== Escherichia coli caiB, L-carnitine CoA-transferase ==

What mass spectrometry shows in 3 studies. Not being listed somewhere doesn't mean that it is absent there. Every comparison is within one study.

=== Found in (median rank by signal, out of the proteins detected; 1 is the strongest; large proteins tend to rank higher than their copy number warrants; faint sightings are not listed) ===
cultured cells [rank 1800 of 2700 (2 studies, 1700 to 1900)]

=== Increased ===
nitroxoline-resistant mutant M1 vs wild type [Escherichia coli ATCC 25922 grown to early stationary phase in Mueller-Hinton broth]: 1.5× (n=4)

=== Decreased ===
nitroxoline-resistant mutant M7 vs wild type [Escherichia coli ATCC 25922 grown to early stationary phase in Mueller-Hinton broth]: 1.7× (n=4)